**Daphnia magna APZ42_028518 (Carboxylic ester hydrolase)**

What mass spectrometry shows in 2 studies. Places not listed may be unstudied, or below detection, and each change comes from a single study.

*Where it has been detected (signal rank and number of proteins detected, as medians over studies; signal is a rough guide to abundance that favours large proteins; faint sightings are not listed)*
- gut	no. 680 of 5000 (1 study)
- whole body	no. 900 of 4400 (1 study)
- whole organism	no. 720 of 2300 (1 study)